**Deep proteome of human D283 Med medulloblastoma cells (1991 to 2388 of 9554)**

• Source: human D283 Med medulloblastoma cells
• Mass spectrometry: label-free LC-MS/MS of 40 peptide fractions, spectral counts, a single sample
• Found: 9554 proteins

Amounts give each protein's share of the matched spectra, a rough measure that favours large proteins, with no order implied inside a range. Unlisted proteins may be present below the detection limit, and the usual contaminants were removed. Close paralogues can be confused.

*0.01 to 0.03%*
gene_name,protein
ABCA2,ATP-binding cassette sub-family A member 2
ABI1,Abl interactor 1
ACAA1,"3-ketoacyl-CoA thiolase, peroxisomal"
ACBD3,Golgi resident protein GCP60
ACOT8,Acyl-coenzyme A thioesterase 8
ACSS1,"Acetyl-coenzyme A synthetase 2-like, mitochondrial"
ACSS2,"Acetyl-coenzyme A synthetase, cytoplasmic"
ACTR2,Actin-related protein 2
ADARB1,Double-stranded RNA-specific editase 1
ADGRL1,Adhesion G protein-coupled receptor L1
ADSS2,Adenylosuccinate synthetase isozyme 2
AKAP8L,A-kinase anchor protein 8-like
ALG5,Dolichyl-phosphate beta-glucosyltransferase
AMER2,APC membrane recruitment protein 2
AMPD2,AMP deaminase 2
ANAPC4,Anaphase-promoting complex subunit 4
ANKRD50,Ankyrin repeat domain-containing protein 50
ANXA4,Annexin A4
APEH,Acylamino-acid-releasing enzyme
ARAF,Serine/threonine-protein kinase A-Raf
ARFGEF2,Brefeldin A-inhibited guanine nucleotide-exchange protein 2
ARHGAP21,Rho GTPase-activating protein 21
ARHGEF17,Rho guanine nucleotide exchange factor 17
ARID4B,AT-rich interactive domain-containing protein 4B
ARMC8,Armadillo repeat-containing protein 8
ASAP1,"Arf-GAP with SH3 domain, ANK repeat and PH domain-containing protein 1"
ATP5MF,"ATP synthase F(0) complex subunit f, mitochondrial"
ATP6V1C1,V-type proton ATPase subunit C 1
ATP6V1H,V-type proton ATPase subunit H
BBX,HMG box transcription factor BBX
BCAR1,Breast cancer anti-estrogen resistance protein 1
BCAT1,"Branched-chain-amino-acid aminotransferase, cytosolic"
BLTP3A,Bridge-like lipid transfer protein family member 3A
BPNT1,"3'(2'),5'-bisphosphate nucleotidase 1"
BRCA2,Breast cancer type 2 susceptibility protein
BRD3,Bromodomain-containing protein 3
BRIP1,Fanconi anemia group J protein
BUB1B,Mitotic checkpoint serine/threonine-protein kinase BUB1 beta
CABIN1,Calcineurin-binding protein cabin-1
CACYBP,Calcyclin-binding protein
CAP2,Adenylyl cyclase-associated protein 2
CAPN7,Calpain-7
CCDC22,Coiled-coil domain-containing protein 22
CCDC88C,Protein Daple
CCNT2,Cyclin-T2
CDK12,Cyclin-dependent kinase 12
CDK13,Cyclin-dependent kinase 13
CDK2,Cyclin-dependent kinase 2
CDK4,Cyclin-dependent kinase 4
CDK5RAP1,Mitochondrial tRNA methylthiotransferase CDK5RAP1
CEMIP2,Cell surface hyaluronidase CEMIP2
CEP192,Centrosomal protein of 192 kDa
CEP290,Centrosomal protein of 290 kDa
CEP97,Centrosomal protein of 97 kDa
CHD9,Chromodomain-helicase-DNA-binding protein 9
CHUK,Inhibitor of nuclear factor kappa-B kinase subunit alpha
CKAP2,Cytoskeleton-associated protein 2
CLCN7,H(+)/Cl(-) exchange transporter 7
CLIC1,Chloride intracellular channel protein 1
CLPP,"ATP-dependent Clp protease proteolytic subunit, mitochondrial"
CMAS,N-acylneuraminate cytidylyltransferase
CMTR1,Cap-specific mRNA (nucleoside-2'-O-)-methyltransferase 1
CNNM4,Metal transporter CNNM4
CNTNAP1,Contactin-associated protein 1
COG2,Conserved oligomeric Golgi complex subunit 2
COG7,Conserved oligomeric Golgi complex subunit 7
COLGALT1,Procollagen galactosyltransferase 1
CORO7,Coronin-7
CPNE1,Copine-1
CROCC,Rootletin
CSNK2B,Casein kinase II subunit beta
CTBP2,C-terminal-binding protein 2
CUL4B,Cullin-4B
CUL7,Cullin-7
CXADR,Coxsackievirus and adenovirus receptor
CYP51A1,Lanosterol 14-alpha demethylase
DAXX,Death domain-associated protein 6
DBR1,Lariat debranching enzyme
DBT,"Lipoamide acyltransferase component of branched-chain alpha-keto acid dehydrogenase complex, mitochondrial"
DCP1B,mRNA-decapping enzyme 1B
DCXR,L-xylulose reductase
DDAH1,"N(G),N(G)-dimethylarginine dimethylaminohydrolase 1"
DDX24,ATP-dependent RNA helicase DDX24
DDX50,ATP-dependent RNA helicase DDX50
DDX52,Probable ATP-dependent RNA helicase DDX52
DENND2B,DENN domain-containing protein 2B
DENND4C,DENN domain-containing protein 4C
DEPDC5,GATOR1 complex protein DEPDC5
DHCR24,Delta(24)-sterol reductase
DHFR,Dihydrofolate reductase
DHX35,Probable ATP-dependent RNA helicase DHX35
DHX38,Pre-mRNA-splicing factor ATP-dependent RNA helicase PRP16
DIAPH1,Protein diaphanous homolog 1
DLG1,Disks large homolog 1
DNAJB1,DnaJ homolog subfamily B member 1
DNAJC10,DnaJ homolog subfamily C member 10
DNAJC11,DnaJ homolog subfamily C member 11
DNAJC16,DnaJ homolog subfamily C member 16
DNPEP,Aspartyl aminopeptidase
DNTTIP2,Deoxynucleotidyltransferase terminal-interacting protein 2
DOT1L,"Histone-lysine N-methyltransferase, H3 lysine-79 specific"
DPF2,Zinc finger protein ubi-d4
DPM1,Dolichol-phosphate mannosyltransferase subunit 1
DPP3,Dipeptidyl peptidase 3
DUS3L,tRNA-dihydrouridine(47) synthase [NAD(P)(+)]-like
DUT,"Deoxyuridine 5'-triphosphate nucleotidohydrolase, mitochondrial"
ECE1,Endothelin-converting enzyme 1
ECI1,"Enoyl-CoA delta isomerase 1, mitochondrial"
EDEM3,ER degradation-enhancing alpha-mannosidase-like protein 3
EEA1,Early endosome antigen 1
EIF2B1,Translation initiation factor eIF2B subunit alpha
EIF2B3,Translation initiation factor eIF2B subunit gamma
EIF2D,Eukaryotic translation initiation factor 2D
EIF4ENIF1,Eukaryotic translation initiation factor 4E transporter
EPB41L5,Band 4.1-like protein 5
ERGIC1,Endoplasmic reticulum-Golgi intermediate compartment protein 1
ESF1,ESF1 homolog
ETFB,Electron transfer flavoprotein subunit beta
EXOC1,Exocyst complex component 1
EXOC6B,Exocyst complex component 6B
EXOC8,Exocyst complex component 8
EXOSC3,Exosome complex component RRP40
EXTL3,Exostosin-like 3
FAHD2A,"Oxaloacetate tautomerase FAHD2A, mitochondrial"
FAM114A2,Protein FAM114A2
FARP2,"FERM, ARHGEF and pleckstrin domain-containing protein 2"
FASTKD1,"FAST kinase domain-containing protein 1, mitochondrial"
FDFT1,Squalene synthase
FDXR,"NADPH:adrenodoxin oxidoreductase, mitochondrial"
FECH,"Ferrochelatase, mitochondrial"
FKBP5,Peptidyl-prolyl cis-trans isomerase FKBP5
FOXRED1,FAD-dependent oxidoreductase domain-containing protein 1
GAB2,GRB2-associated-binding protein 2
GCLC,Glutamate--cysteine ligase catalytic subunit
GFM1,"Elongation factor G, mitochondrial"
GIGYF2,GRB10-interacting GYF protein 2
GLDC,"Glycine dehydrogenase (decarboxylating), mitochondrial"
GLUL,Glutamine synthetase
GNAS,Guanine nucleotide-binding protein G(s) subunit alpha isoforms short
GNE,Bifunctional UDP-N-acetylglucosamine 2-epimerase/N-acetylmannosamine kinase
GNL1,Guanine nucleotide-binding protein-like 1
GNPAT,Dihydroxyacetone phosphate acyltransferase
GPATCH8,G patch domain-containing protein 8
GRHPR,Glyoxylate reductase/hydroxypyruvate reductase
GRWD1,Glutamate-rich WD repeat-containing protein 1
GSN,Gelsolin
GTPBP10,GTP-binding protein 10
H3Y1/H3Y2,Histone H3.Y
HACD3,Very-long-chain (3R)-3-hydroxyacyl-CoA dehydratase 3
HCFC2,Host cell factor 2
HDHD5,Haloacid dehalogenase-like hydrolase domain-containing 5
HELLS,Lymphoid-specific helicase
HERC5,E3 ISG15--protein ligase HERC5
HGS,Hepatocyte growth factor-regulated tyrosine kinase substrate
HMG20A,High mobility group protein 20A
HMGCL,"Hydroxymethylglutaryl-CoA lyase, mitochondrial"
HMOX2,Heme oxygenase 2
IFT140,Intraflagellar transport protein 140 homolog
INCENP,Inner centromere protein
INPP4A,Inositol polyphosphate-4-phosphatase type I A
IQSEC1,IQ motif and SEC7 domain-containing protein 1
IRF2BP2,Interferon regulatory factor 2-binding protein 2
ISYNA1,Inositol-3-phosphate synthase 1
ITGA6,Integrin alpha-6
ITPR1,"Inositol 1,4,5-trisphosphate-gated calcium channel ITPR1"
KAT2A,Histone acetyltransferase KAT2A
KAT6B,Histone acetyltransferase KAT6B
KAT8,Histone acetyltransferase KAT8
KCTD12,BTB/POZ domain-containing protein KCTD12
KDM2B,Lysine-specific demethylase 2B
KDM5B,Lysine-specific demethylase 5B
KDM6A,Lysine-specific demethylase 6A
KIAA0319L,Dyslexia-associated protein KIAA0319-like protein
KIAA1217,Sickle tail protein homolog
KIF11,Kinesin-like protein KIF11
KIF13A,Kinesin-like protein KIF13A
KIF13B,Kinesin-like protein KIF13B
KSR1,Kinase suppressor of Ras 1
L2HGDH,"L-2-hydroxyglutarate dehydrogenase, mitochondrial"
LAMA1,Laminin subunit alpha-1
LAMC1,Laminin subunit gamma-1
LARP4B,La-related protein 4B
LCLAT1,Lysocardiolipin acyltransferase 1
LEMD2,LEM domain-containing protein 2
LENG8,Leukocyte receptor cluster member 8
LHX8,LIM/homeobox protein Lhx8
LLGL1,Lethal(2) giant larvae protein homolog 1
LLGL2,LLGL scribble cell polarity complex component 2
LPCAT1,Lysophosphatidylcholine acyltransferase 1
LRRC8A,Volume-regulated anion channel subunit LRRC8A
LRWD1,Leucine-rich repeat and WD repeat-containing protein 1
LTBP4,Latent-transforming growth factor beta-binding protein 4
MADD,MAP kinase-activating death domain protein
MAN2A2,Alpha-mannosidase 2x
MAP3K4,Mitogen-activated protein kinase kinase kinase 4
MARK3,MAP/microtubule affinity-regulating kinase 3
MAST1,Microtubule-associated serine/threonine-protein kinase 1
MCAT,"Malonyl-CoA-acyl carrier protein transacylase, mitochondrial"
MCFD2,Multiple coagulation factor deficiency protein 2
MECP2,Methyl-CpG-binding protein 2
MED15,Mediator of RNA polymerase II transcription subunit 15
MED16,Mediator of RNA polymerase II transcription subunit 16
METTL16,RNA N(6)-adenosine-methyltransferase METTL16
MIA2,Melanoma inhibitory activity protein 2
MICAL3,[F-actin]-monooxygenase MICAL3
MIOS,GATOR2 complex protein MIOS
MMS22L,Protein MMS22-like
MMUT,"Methylmalonyl-CoA mutase, mitochondrial"
MPI,Mannose-6-phosphate isomerase
MPP7,MAGUK p55 subfamily member 7
MRPL2,Large ribosomal subunit protein uL2m
MRPL30,Large ribosomal subunit protein uL30m
MRPL44,Large ribosomal subunit protein mL44
MRPL50,Large ribosomal subunit protein mL50
MRPS31,Small ribosomal subunit protein mS31
MRPS9,Small ribosomal subunit protein uS9m
MTCH1,Mitochondrial carrier homolog 1
MTCL2,Microtubule cross-linking factor 2
MTHFD2,"Bifunctional methylenetetrahydrofolate dehydrogenase/cyclohydrolase, mitochondrial"
MTPAP,"Poly(A) RNA polymerase, mitochondrial"
MYO9A,Unconventional myosin-IXa
NAGLU,Alpha-N-acetylglucosaminidase
NBN,Nibrin
NDUFA12,NADH dehydrogenase [ubiquinone] 1 alpha subcomplex subunit 12
NDUFAB1,"Acyl carrier protein, mitochondrial"
NEDD1,Protein NEDD1
NELFB,Negative elongation factor B
NEMF,Ribosome quality control complex subunit NEMF
NEURL4,Neuralized-like protein 4
NFX1,Transcriptional repressor NF-X1
NIT2,Omega-amidase NIT2
NKRF,NF-kappa-B-repressing factor
NLE1,Notchless protein homolog 1
NOTCH3,Neurogenic locus notch homolog protein 3
NPR3,Atrial natriuretic peptide receptor 3
NR3C1,Glucocorticoid receptor
NSFL1C,NSFL1 cofactor p47
NSUN5,28S rRNA (cytosine-C(5))-methyltransferase
NUP43,Nucleoporin Nup43
OBSL1,Obscurin-like protein 1
ORC4,Origin recognition complex subunit 4
OSBPL11,Oxysterol-binding protein-related protein 11
OSBPL6,Oxysterol-binding protein-related protein 6
OXA1L,Mitochondrial inner membrane protein OXA1L
OXSR1,Serine/threonine-protein kinase OSR1
P3H1,Prolyl 3-hydroxylase 1
P4HA1,Prolyl 4-hydroxylase subunit alpha-1
PACS1,Phosphofurin acidic cluster sorting protein 1
PALD1,Paladin
PATL1,Protein PAT1 homolog 1
PCBP4,Poly(rC)-binding protein 4
PDLIM7,PDZ and LIM domain protein 7
PEX1,Peroxisomal ATPase PEX1
PEX11B,Peroxisomal membrane protein 11B
PGM2,Phosphopentomutase
PHF12,PHD finger protein 12
PHF2,Lysine-specific demethylase PHF2
PHLDB1,Pleckstrin homology-like domain family B member 1
PICALM,Phosphatidylinositol-binding clathrin assembly protein
PIGK,GPI-anchor transamidase
PKN2,Serine/threonine-protein kinase N2
PLCD3,"1-phosphatidylinositol 4,5-bisphosphate phosphodiesterase delta-3"
PLCG1,"1-phosphatidylinositol 4,5-bisphosphate phosphodiesterase gamma-1"
PLIN3,Perilipin-3
PLOD2,"Procollagen-lysine,2-oxoglutarate 5-dioxygenase 2"
PLOD3,Multifunctional procollagen lysine hydroxylase and glycosyltransferase LH3
PNN,Pinin
POLA2,DNA polymerase alpha subunit B
POLR2E,"DNA-directed RNA polymerases I, II, and III subunit RPABC1"
PPA2,"Inorganic pyrophosphatase 2, mitochondrial"
PPP1R21,Protein phosphatase 1 regulatory subunit 21
PPP2R2A,Serine/threonine-protein phosphatase 2A 55 kDa regulatory subunit B alpha isoform
PPP6R1,Serine/threonine-protein phosphatase 6 regulatory subunit 1
PPP6R2,Serine/threonine-protein phosphatase 6 regulatory subunit 2
PQBP1,Polyglutamine-binding protein 1
PRDM2,PR domain zinc finger protein 2
PRKAA1,5'-AMP-activated protein kinase catalytic subunit alpha-1
PRKAR2A,cAMP-dependent protein kinase type II-alpha regulatory subunit
PRPSAP2,Phosphoribosyl pyrophosphate synthase-associated protein 2
PSMA4,Proteasome subunit alpha type-4
PSMD4,26S proteasome non-ATPase regulatory subunit 4
PSMD5,26S proteasome non-ATPase regulatory subunit 5
PTPN1,Tyrosine-protein phosphatase non-receptor type 1
PTPRJ,Receptor-type tyrosine-protein phosphatase eta
PURB,Transcriptional regulator protein Pur-beta
QNG1,Queuosine 5'-phosphate N-glycosylase/hydrolase
RAPGEF6,Rap guanine nucleotide exchange factor 6
RASA1,Ras GTPase-activating protein 1
RBFOX2,RNA binding protein fox-1 homolog 2
RC3H1,Roquin-1
RDH11,Retinol dehydrogenase 11
RECQL4,ATP-dependent DNA helicase Q4
RELA,Transcription factor p65
RELCH,RAB11-binding protein RELCH
RELN,Reelin
RFTN1,Raftlin
RIOX1,Ribosomal oxygenase 1
RNH1,Ribonuclease inhibitor
RPF2,Ribosome production factor 2 homolog
RPL21,Large ribosomal subunit protein eL21
RPL22,Large ribosomal subunit protein eL22
RPRD1B,Regulation of nuclear pre-mRNA domain-containing protein 1B
RPS15,Small ribosomal subunit protein uS19
RPS17,Small ribosomal subunit protein eS17
RPS26,Small ribosomal subunit protein eS26
RRP1,Ribosomal RNA processing protein 1 homolog A
RRP8,Ribosomal RNA-processing protein 8
RRP9,U3 small nucleolar RNA-interacting protein 2
RTF1,RNA polymerase-associated protein RTF1 homolog
RTN4IP1,"NAD(P)H oxidoreductase RTN4IP1, mitochondrial"
RTRAF,"RNA transcription, translation and transport factor protein"
SCAMP4,Secretory carrier-associated membrane protein 4
SCYL1,N-terminal kinase-like protein
SEC61A1,Protein transport protein Sec61 subunit alpha isoform 1
SENP3,Sentrin-specific protease 3
SEPTIN11,Septin-11
SEPTIN2,Septin-2
SETD5,Histone-lysine N-methyltransferase SETD5
SF3A2,Splicing factor 3A subunit 2
SGPL1,Sphingosine-1-phosphate lyase 1
SIN3B,Paired amphipathic helix protein Sin3b
SIPA1L3,Signal-induced proliferation-associated 1-like protein 3
SLC27A2,Long-chain fatty acid transport protein 2
SLC30A6,Zinc transporter 6
SLC44A2,Choline transporter-like protein 2
SLIT3,Slit homolog 3 protein
SMARCAL1,SWI/SNF-related matrix-associated actin-dependent regulator of chromatin subfamily A-like protein 1
SMARCB1,SWI/SNF-related matrix-associated actin-dependent regulator of chromatin subfamily B member 1
SMARCD2,SWI/SNF-related matrix-associated actin-dependent regulator of chromatin subfamily D member 2
SNRNP70,U1 small nuclear ribonucleoprotein 70 kDa
SNRPA,U1 small nuclear ribonucleoprotein A
SNRPA1,U2 small nuclear ribonucleoprotein A'
SNX9,Sorting nexin-9
SOD1,Superoxide dismutase [Cu-Zn]
SP3,Transcription factor Sp3
SPAG9,C-Jun-amino-terminal kinase-interacting protein 4
SPTLC1,Serine palmitoyltransferase 1
SRPK1,SRSF protein kinase 1
SSU72,RNA polymerase II subunit A C-terminal domain phosphatase SSU72
STAT2,Signal transducer and activator of transcription 2
STRIP1,Striatin-interacting protein 1
STXBP2,Syntaxin-binding protein 2
SUGP1,SURP and G-patch domain-containing protein 1
SYN2,Synapsin-2
SYNM,Synemin
SYPL1,Synaptophysin-like protein 1
TAF1C,TATA box-binding protein-associated factor RNA polymerase I subunit C
TAGLN2,Transgelin-2
TATDN1,Deoxyribonuclease TATDN1
TBC1D23,TBC1 domain family member 23
TBC1D5,TBC1 domain family member 5
TCEA1,Transcription elongation factor A protein 1
TCF4,Transcription factor 4
TENM3,Teneurin-3
TET2,Methylcytosine dioxygenase TET2
TGFBR3,Transforming growth factor beta receptor type 3
THOC6,THO complex subunit 6
TIAL1,Nucleolysin TIAR
TICRR,Treslin
TLK2,Serine/threonine-protein kinase tousled-like 2
TMTC3,Protein O-mannosyl-transferase TMTC3
TRAPPC10,Trafficking protein particle complex subunit 10
TTC7B,Tetratricopeptide repeat protein 7B
TUBGCP5,Gamma-tubulin complex component 5
TYK2,Non-receptor tyrosine-protein kinase TYK2
TYMS,Thymidylate synthase
UBA3,NEDD8-activating enzyme E1 catalytic subunit
UBAC2,Ubiquitin-associated domain-containing protein 2
UBAP2,Ubiquitin-associated protein 2
UBE4A,Ubiquitin conjugation factor E4 A
UBQLN1,Ubiquilin-1
UFD1,Ubiquitin recognition factor in ER-associated degradation protein 1
UNC5C,Netrin receptor UNC5C
USP47,Ubiquitin carboxyl-terminal hydrolase 47
UTP14A,U3 small nucleolar RNA-associated protein 14 homolog A
VPS26A,Vacuolar protein sorting-associated protein 26A
VPS35L,VPS35 endosomal protein-sorting factor-like
VPS4A,Vacuolar protein sorting-associated protein 4A
VPS8,Vacuolar protein sorting-associated protein 8 homolog
WASHC4,WASH complex subunit 4
WDR12,Ribosome biogenesis protein WDR12
WDR19,WD repeat-containing protein 19
WDR74,WD repeat-containing protein 74
WDR76,WD repeat-containing protein 76
WNK1,Serine/threonine-protein kinase WNK1
WWC2,Protein WWC2
XAB2,Pre-mRNA-splicing factor SYF1
YAP1,Transcriptional coactivator YAP1
YBX1,Y-box-binding protein 1
YME1L1,ATP-dependent zinc metalloprotease YME1L1
YTHDF3,YTH domain-containing family protein 3
ZBED4,Zinc finger BED domain-containing protein 4
ZBTB21,Zinc finger and BTB domain-containing protein 21
ZCCHC3,Zinc finger CCHC domain-containing protein 3
ZFHX3,Zinc finger homeobox protein 3
ZNF280C,Zinc finger protein 280C
ZNF451,E3 SUMO-protein ligase ZNF451
ZYX,Zyxin